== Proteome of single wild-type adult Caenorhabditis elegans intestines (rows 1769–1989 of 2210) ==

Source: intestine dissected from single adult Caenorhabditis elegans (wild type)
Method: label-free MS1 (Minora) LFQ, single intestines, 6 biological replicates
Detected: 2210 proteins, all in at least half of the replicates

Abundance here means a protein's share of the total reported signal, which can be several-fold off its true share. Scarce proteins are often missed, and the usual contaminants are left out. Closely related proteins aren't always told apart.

CELE_F30F8.9 (LETM1 domain-containing protein): 11 ppm; mrps-23 (Small ribosomal subunit protein mS23): 11 ppm; CELE_ZK228.3 (Acetyltransf_18 domain-containing protein): 11 ppm, detected in 3 of 6; ubxn-4 (UBX domain-containing protein 4): 11 ppm; F54C8.7 (Uncharacterized protein F54C8.7): 10 ppm, detected in 4 of 6; CELE_F39H2.3 (GCV_T domain-containing protein): 10 ppm; CELE_W04C9.4 (Uncharacterized protein): 10 ppm, detected in 3 of 6; dod-24 (CUB_2 domain-containing protein): 10 ppm, detected in 3 of 6; dct-17 (CUB_2 domain-containing protein): 10 ppm, detected in 5 of 6; mrps-5 (Small ribosomal subunit protein uS5m): 10 ppm, detected in 5 of 6; dyrb-1 (Dynein light chain roadblock): 10 ppm, detected in 5 of 6; sds-22 (Protein phosphatase 1 regulatory subunit SDS22 homolog): 10 ppm, detected in 4 of 6; C49C3.9 (CUB_2 domain-containing protein): 10 ppm, detected in 4 of 6; ZK1073.1 (Uncharacterized protein ZK1073.1): 10 ppm, detected in 3 of 6; asns-2 (Asparagine synthetase [glutamine-hydrolyzing]): 10 ppm, detected in 5 of 6; his-24 (Histone 24): 10 ppm; mrpl-45 (Large ribosomal subunit protein mL45): 10 ppm.
chil-10 (GH18 domain-containing protein): 10 ppm, detected in 4 of 6; amph-1 (AMPHiphysin homolog): 10 ppm, detected in 5 of 6; pqn-27 (Prion-like-(Q/N-rich)-domain-bearing protein): 10 ppm, detected in 4 of 6; ero-1 (Endoplasmic reticulum oxidoreductin-1): 10 ppm, detected in 5 of 6; cchl-1 (Probable holocytochrome-c-type synthase): 10 ppm; mppb-1 (Mitochondrial-processing peptidase subunit beta): 10 ppm; bub-3 (Mitotic checkpoint protein bub-3): 10 ppm, detected in 4 of 6; aman-1 (Alpha-mannosidase): 9.9 ppm, detected in 5 of 6; mrps-15 (Small ribosomal subunit protein uS15m): 9.9 ppm, detected in 4 of 6; upb-1 (CN hydrolase domain-containing protein): 9.9 ppm, detected in 4 of 6; ldh-1 (L-lactate dehydrogenase): 9.9 ppm, detected in 4 of 6; lgg-1 (Protein lgg-1): 9.8 ppm; unc-18 (Acetylcholine regulator unc-18): 9.8 ppm; F46B6.12 (UPF0587 protein F46B6.12): 9.7 ppm, detected in 4 of 6; CELE_E04F6.8 (Cuticle protein): 9.6 ppm, detected in 5 of 6; cdf-2 (Cation Diffusion Facilitator family): 9.6 ppm, detected in 5 of 6; spp-5 (Saposin B-type domain-containing protein): 9.6 ppm, detected in 4 of 6.
teg-4 (CPSF_A domain-containing protein): 9.5 ppm, detected in 4 of 6; hecd-1 (E3 ubiquitin-protein ligase hecd-1): 9.5 ppm, detected in 5 of 6; prp-8 (Pre-mRNA-splicing factor 8 homolog): 9.5 ppm, detected in 4 of 6; let-711 (CCR4-NOT transcription complex subunit let-711): 9.4 ppm, detected in 5 of 6; mrps-34 (Mitochondrial Ribosomal Protein, Small): 9.4 ppm; CELE_ZK856.7 (Secreted protein): 9.4 ppm, detected in 5 of 6; hoe-1 (Zinc phosphodiesterase ELAC protein 2 homolog): 9.3 ppm; CELE_F36A2.9 (Lipase_GDSL domain-containing protein): 9.3 ppm, detected in 4 of 6; F09G8.7 (Uncharacterized protein F09G8.7): 9.3 ppm, detected in 4 of 6; pfas-1 (Probable phosphoribosylformylglycinamidine synthase): 9.3 ppm, detected in 4 of 6; mboa-2 (O-acyltransferase): 9.2 ppm, detected in 5 of 6; CELE_F20G2.1 (DeHydrogenases, Short chain): 9.2 ppm, detected in 4 of 6; rpoa-49 (RNA POlymerase I (A) subunit): 9.2 ppm; szy-2 (Suppressor of ZYg-1): 9.2 ppm, detected in 5 of 6; CELE_K12H6.6 (TLC domain-containing protein): 9.2 ppm; dohh-1 (Deoxyhypusine hydroxylase): 9.1 ppm, detected in 4 of 6; CELE_F53F4.16 (Uncharacterized protein): 9.1 ppm.
cln-3.1 (Battenin): 9.1 ppm, detected in 5 of 6; CELE_D1022.4 (DLH domain-containing protein): 9 ppm, detected in 3 of 6; acl-5 (PlsC domain-containing protein): 9 ppm; snrp-200 (U5 small nuclear ribonucleoprotein 200 kDa helicase): 9 ppm, detected in 5 of 6; lbp-4 (Fatty acid-binding protein homolog 4): 9 ppm, detected in 4 of 6; mrpl-54 (Mitochondrial Ribosomal Protein, Large): 8.9 ppm, detected in 5 of 6; top-2 (DNA topoisomerase 2 top-2): 8.9 ppm, detected in 5 of 6; cyn-12 (Peptidyl-prolyl cis-trans isomerase): 8.9 ppm, detected in 5 of 6; hrg-4 (Heme transporter hrg-4): 8.9 ppm, detected in 5 of 6; CELE_F53C11.1 (CUB_2 domain-containing protein): 8.8 ppm; alh-11 (Aldedh domain-containing protein): 8.8 ppm, detected in 5 of 6; tbcb-1 (Tubulin-specific chaperone B): 8.8 ppm, detected in 5 of 6; mrpl-50 (39S ribosomal protein L50, mitochondrial): 8.8 ppm; F36G3.2 (Uncharacterized protein F36G3.2): 8.7 ppm, detected in 3 of 6; ger-1 (GDP-L-fucose synthase): 8.7 ppm, detected in 3 of 6; ufc-1 (Ubiquitin-fold modifier-conjugating enzyme 1): 8.5 ppm, detected in 5 of 6; mrpl-16 (39S ribosomal protein L16, mitochondrial): 8.5 ppm.
dnj-21 (Mitochondrial import inner membrane translocase subunit TIM14): 8.5 ppm; CELE_K11H12.3 (Hyphal_reg_CWP domain-containing protein): 8.5 ppm; klc-2 (Kinesin light chain): 8.4 ppm, detected in 5 of 6; tmem-208 (Transmembrane protein 208): 8.4 ppm, detected in 5 of 6; cgt-3 (Ceramide glucosyltransferase 3): 8.4 ppm, detected in 5 of 6; spr-2 (Suppressor of presenilin-2): 8.4 ppm, detected in 5 of 6; CELE_F07A11.5 (Ribokinase): 8.3 ppm, detected in 3 of 6; txdc-9 (Thioredoxin domain-containing protein 9): 8.3 ppm, detected in 3 of 6; cyp-25a1 (CYtochrome P450 family): 8.2 ppm; zig-7 (Zwei Ig domain protein zig-7): 8.2 ppm, detected in 4 of 6; CELE_Y43C5A.2 (Fibrinogen C-terminal domain-containing protein): 8.1 ppm, detected in 5 of 6; tag-131 (Neuferricin homolog): 8.1 ppm; acdh-13 (Acyl CoA DeHydrogenase): 8.1 ppm, detected in 5 of 6; CELE_F53G2.12 (Complex1_LYR_dom domain-containing protein): 8.1 ppm, detected in 4 of 6; cnb-1 (Protein phosphatase 2B regulatory subunit cnb-1): 8.1 ppm, detected in 5 of 6; lsm-7 (Sm domain-containing protein): 8 ppm; cest-33 (Esterase cest-33): 8 ppm, detected in 3 of 6.
CELE_F32H5.1 (Pept_C1 domain-containing protein): 7.9 ppm; CELE_Y62H9A.5 (Conserved secreted protein): 7.9 ppm, detected in 3 of 6; T13F2.2 (Putative RNA polymerase II transcriptional coactivator): 7.9 ppm, detected in 5 of 6; sftb-1 (SF3b1 domain-containing protein): 7.9 ppm; nath-10 (RNA cytidine acetyltransferase): 7.9 ppm, detected in 4 of 6; wdr-12 (Ribosome biogenesis protein WDR12 homolog): 7.9 ppm; npp-16 (Nuclear pore complex protein npp-16): 7.8 ppm, detected in 5 of 6; CELE_D2023.6 (ABC1 domain-containing protein): 7.7 ppm, detected in 5 of 6; dnj-2 (DnaJ homolog dnj-2): 7.7 ppm; CELE_T05E7.1 (BAAT_C domain-containing protein): 7.6 ppm, detected in 5 of 6; best-7 (Bestrophin homolog): 7.6 ppm, detected in 5 of 6; mrpl-41 (Large ribosomal subunit protein mL41): 7.5 ppm, detected in 5 of 6; CELE_T28D6.7 (START domain-containing protein): 7.5 ppm, detected in 4 of 6; ugt-5 (UDP-glucuronosyltransferase): 7.5 ppm, detected in 5 of 6; CELE_Y57G11B.5 (DUF19 domain-containing protein): 7.5 ppm, detected in 3 of 6; unc-52 (Basement membrane proteoglycan): 7.5 ppm, detected in 3 of 6; ddl-3 (Daf-16-Dependent Longevity (WT but not daf-16 lifespan increased)): 7.5 ppm, detected in 5 of 6.
C49H3.3 (UPF0642 protein YBL028C): 7.5 ppm, detected in 4 of 6; CELE_F53E10.1 (MOSC domain-containing protein): 7.4 ppm, detected in 5 of 6; ubh-3 (Ubiquitin carboxyl-terminal hydrolase): 7.4 ppm, detected in 4 of 6; tufm-2 (Elongation factor Tu, mitochondrial): 7.4 ppm; sid-2 (Systemic RNA interference defective protein 2): 7.4 ppm, detected in 4 of 6; stdh-1 (Putative steroid dehydrogenase 1): 7.4 ppm, detected in 5 of 6; Y48B6A.1 (Ribosome biogenesis protein BOP1 homolog): 7.3 ppm, detected in 4 of 6; C02B10.4 (RRM domain-containing protein): 7.2 ppm, detected in 5 of 6; CELE_W02H5.8 (Triokinase/FMN cyclase): 7.2 ppm, detected in 4 of 6; B0035.3 (Macro domain-containing protein): 7.2 ppm, detected in 4 of 6; pfut-1 (GDP-fucose protein O-fucosyltransferase 1): 7.2 ppm; mrpl-19 (Large ribosomal subunit protein bL19m): 7.2 ppm, detected in 4 of 6; clec-66 (C-type LECtin): 7.1 ppm, detected in 4 of 6; C47B2.9 (S4 domain-containing protein): 7.1 ppm, detected in 5 of 6; CELE_F17C11.12 (MFS domain-containing protein): 7.1 ppm; cec-5 (Chromo domain-containing protein): 7.1 ppm, detected in 5 of 6; T01D1.4 (Probable inactive acireductone dioxygenase 1): 7 ppm, detected in 3 of 6.
emr-1 (Emerin homolog 1): 7 ppm, detected in 4 of 6; puf-9 (PUM-HD domain-containing protein): 7 ppm, detected in 5 of 6; CELE_R07B7.10 (SLC (SoLute Carrier) homolog): 7 ppm, detected in 5 of 6; spt-5 (Transcription elongation factor SPT5): 6.9 ppm; CELE_Y105C5B.5 (DUF4440 domain-containing protein): 6.9 ppm, detected in 4 of 6; CELE_K06A9.1 (VWFA domain-containing protein): 6.9 ppm, detected in 3 of 6; rsd-3 (ENTH domain-containing protein): 6.9 ppm, detected in 5 of 6; CELE_Y47G6A.5 (Tyrosine-protein kinase): 6.9 ppm, detected in 5 of 6; CELE_Y111B2A.12 (WD_REPEATS_REGION domain-containing protein): 6.9 ppm, detected in 3 of 6; C49A9.6 (MATH (Meprin-associated Traf homology) domain containing): 6.9 ppm, detected in 5 of 6; ptpn-22 (Tyrosine-protein phosphatase): 6.8 ppm, detected in 3 of 6; C52B9.4 (GOST seven transmembrane domain-containing protein): 6.8 ppm, detected in 5 of 6; mrps-25 (Small ribosomal subunit protein mS25): 6.8 ppm, detected in 5 of 6; CELE_D2030.2 (ATP-dependent Clp protease ATP-binding subunit clpX-like, mitochondrial): 6.8 ppm, detected in 5 of 6; CELE_Y48A6B.7 (CMP/dCMP-type deaminase domain-containing protein): 6.8 ppm, detected in 3 of 6; PRL-1 (Putative prenylated protein tyrosine phosphatase): 6.7 ppm, detected in 4 of 6; pssy-1 (Phosphatidylserine synthase): 6.7 ppm, detected in 4 of 6.
mrpl-49 (Large ribosomal subunit protein mL49): 6.7 ppm, detected in 4 of 6; C14A4.6 (MARVEL domain-containing protein): 6.6 ppm; lbp-1 (Fatty acid-binding protein homolog 1): 6.6 ppm, detected in 3 of 6; F58H1.3 (Enolase-phosphatase E1): 6.6 ppm, detected in 3 of 6; arrd-7 (Arrestin_C domain-containing protein): 6.6 ppm, detected in 4 of 6; CELE_F55B11.2 (DUF19 domain-containing protein): 6.6 ppm, detected in 4 of 6; sma-1 (Spectrin beta chain): 6.6 ppm, detected in 4 of 6; coa-3 (Cytochrome c oxidase assembly factor 3): 6.5 ppm; cra-1 (N-terminal acetyltransferase B complex subunit NAA25 homolog): 6.5 ppm, detected in 5 of 6; qdpr-1 (Quinoid DihydroPteridine Reductase): 6.5 ppm, detected in 4 of 6; ncbp-1 (Nuclear cap-binding protein subunit 1): 6.5 ppm, detected in 5 of 6; C53H9.2 (CP-type G domain-containing protein): 6.5 ppm; C29F7.2 (CHK domain-containing protein): 6.5 ppm, detected in 3 of 6; Y73F4A.1 (DOMON domain-containing protein Y73F4A.1): 6.4 ppm; Y39A3CL.4 (TLDc domain-containing protein): 6.4 ppm, detected in 3 of 6; C32E8.9 (Ethylmalonyl-CoA decarboxylase): 6.4 ppm, detected in 4 of 6; wwp-1 (E3 ubiquitin-protein ligase wwp-1): 6.4 ppm.
C01B10.8 (Methyltranfer_dom domain-containing protein): 6.4 ppm; pkc-2 (Protein kinase C-like 2): 6.3 ppm, detected in 5 of 6; B0228.7 (S-methyl-5'-thioadenosine phosphorylase): 6.3 ppm, detected in 4 of 6; 2O16 (2O16): 6.3 ppm; ZK1128.1 (Protein arginine methyltransferase NDUFAF7 homolog, mitochondrial): 6.2 ppm, detected in 5 of 6; tli-1 (ToLlIp homolog): 6.2 ppm, detected in 4 of 6; czw-1 (Centromere/kinetochore protein zw10 homolog): 6.2 ppm, detected in 4 of 6; drp-1 (Dynamin-1-like protein drp-1): 6.1 ppm, detected in 5 of 6; cld-9 (CUB_2 domain-containing protein): 6.1 ppm, detected in 3 of 6; npp-11 (Nuclear Pore complex Protein): 6.1 ppm; pinn-4 (Peptidyl-prolyl cis-trans isomerase): 6.1 ppm, detected in 4 of 6; ccar-1 (SAP domain-containing protein): 6.1 ppm; CELE_F39B2.3 (PKS_ER domain-containing protein): 6.1 ppm, detected in 5 of 6; pinn-1 (Peptidyl-prolyl cis-trans isomerase): 6.1 ppm, detected in 3 of 6; gpaa-1 (GlycosylPhosphatidylinositol Anchor Attachment 1 homolog): 6 ppm, detected in 4 of 6; CELE_H20E11.1 (CUB_2 domain-containing protein): 6 ppm, detected in 4 of 6; CELE_F58B4.5 (CHK domain-containing protein): 6 ppm, detected in 3 of 6.
metr-1 (Probable methionine synthase): 6 ppm, detected in 3 of 6; CELE_F52G2.3 (RSD-2 domain-containing protein): 6 ppm; mrpl-53 (Mitochondrial Ribosomal Protein, Large): 6 ppm, detected in 5 of 6; mrps-35 (MRP-S28 domain-containing protein): 5.9 ppm, detected in 4 of 6; mans-1 (alpha-1,2-Mannosidase): 5.9 ppm, detected in 5 of 6; mrpl-4 (Mitochondrial Ribosomal Protein, Large): 5.9 ppm; mrpl-21 (Mitochondrial Ribosomal Protein, Large): 5.9 ppm; ZK1098.4 (Translation initiation factor eIF2B subunit alpha): 5.9 ppm; CELE_ZK896.5 (CUB_2 domain-containing protein): 5.9 ppm, detected in 5 of 6; let-413 (Protein Scribble homolog let-413): 5.8 ppm, detected in 5 of 6; ran-2 (Ran GTPase-activating protein 2): 5.8 ppm, detected in 4 of 6; C18H7.11 (CUB_2 domain-containing protein): 5.8 ppm, detected in 4 of 6; ced-10 (Ras-related protein ced-10): 5.8 ppm, detected in 5 of 6; bas-1 (Biogenic Amine Synthesis related): 5.8 ppm, detected in 4 of 6; rae-1 (mRNA export factor rae-1): 5.8 ppm, detected in 5 of 6; alg-2 (Protein argonaute): 5.7 ppm, detected in 5 of 6; CELE_Y62E10A.6 (NADPH:adrenodoxin oxidoreductase, mitochondrial): 5.7 ppm, detected in 5 of 6.
mrpl-22 (39S ribosomal protein L22, mitochondrial): 5.7 ppm; swsn-1 (SANT domain-containing protein): 5.6 ppm, detected in 4 of 6; metl-1 (tRNA (guanine-N(7)-)-methyltransferase): 5.6 ppm, detected in 4 of 6; hrg-10 (Heme Responsive protein): 5.6 ppm, detected in 4 of 6; rap-1 (Ras-related protein Rap-1): 5.5 ppm, detected in 5 of 6; mlc-4 (Myosin regulatory light chain): 5.5 ppm, detected in 4 of 6; CELE_CTEL55X.1 (Androgen-induced gene 1 protein): 5.5 ppm, detected in 4 of 6; F33H2.3 (Acidic leucine-rich nuclear phosphoprotein 32-related protein 1): 5.4 ppm, detected in 3 of 6; srrt-1 (Serrate RNA effector molecule homolog): 5.4 ppm, detected in 5 of 6; mrpl-10 (Mitochondrial Ribosomal Protein, Large): 5.4 ppm; skr-4 (Skp1-related protein): 5.4 ppm, detected in 4 of 6; coq-3 (Ubiquinone biosynthesis O-methyltransferase, mitochondrial): 5.4 ppm, detected in 4 of 6; F59B2.3 (N-acetylglucosamine-6-phosphate deacetylase): 5.3 ppm, detected in 3 of 6; lnp-1 (Endoplasmic reticulum junction formation protein lunapark-1): 5.3 ppm, detected in 3 of 6; ech-9 (Enoyl-CoA Hydratase): 5.3 ppm, detected in 3 of 6; rpa-1 (Probable replication factor A 73 kDa subunit): 5.3 ppm, detected in 5 of 6; CELE_Y106G6H.14 (SH3 domain-containing protein): 5.2 ppm, detected in 3 of 6.
dhs-21 (L-xylulose reductase): 5.2 ppm, detected in 5 of 6; B0035.15 (Uncharacterized protein B0035.15): 5.2 ppm, detected in 4 of 6; ubc-9 (SUMO-conjugating enzyme UBC9): 5.2 ppm, detected in 3 of 6; ipla-7 (PNPLA domain-containing protein): 5.1 ppm, detected in 3 of 6; CELE_F10E7.6 (Uncharacterized protein): 5.1 ppm, detected in 4 of 6; abhd-11.2 (AB hydrolase-1 domain-containing protein): 5.1 ppm, detected in 4 of 6; prmt-5 (Protein arginine N-methyltransferase 5): 5 ppm, detected in 3 of 6; cyp-29a2 (CYtochrome P450 family): 5 ppm, detected in 5 of 6; sbds-1 (Ribosome maturation protein SBDS): 5 ppm, detected in 4 of 6; CELE_F53F1.3 (Aldo_ket_red domain-containing protein): 5 ppm, detected in 3 of 6; F52C9.3 (Uncharacterized protein F52C9.3): 5 ppm; lias-1 (Lipoyl synthase, mitochondrial): 5 ppm, detected in 5 of 6; aly-1 (FoP_duplication domain-containing protein): 5 ppm, detected in 4 of 6; yif-1 (Protein YIF1): 5 ppm, detected in 4 of 6; sec-24.2 (Yeast SEC homolog): 4.9 ppm, detected in 5 of 6; toe-1 (HEAT repeat-containing protein 1 homolog): 4.9 ppm, detected in 5 of 6; ubc-14 (UBC core domain-containing protein): 4.9 ppm.